Title: Rattus norvegicus Jun, Transcription factor Jun

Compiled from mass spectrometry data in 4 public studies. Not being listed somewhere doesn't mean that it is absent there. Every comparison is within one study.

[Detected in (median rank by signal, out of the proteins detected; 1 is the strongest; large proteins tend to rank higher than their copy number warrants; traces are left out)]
* bone marrow mesenchymal stromal cells  no. 4000 of 7300 (1 study)
* NR8383 cells  no. 4000 of 6000 (1 study)

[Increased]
* 3D spheroid culture vs 2D monolayer culture [primary cells from DMBA-induced mammary tumours of female Wistar rats, expanded in culture]: 1.8-fold (n=5)

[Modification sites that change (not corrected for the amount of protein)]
* S63 phosphorylation (P17325): hyperosmotic stress vs untreated [differentiated rat L6 myotubes]: 3.7-fold higher (n=3)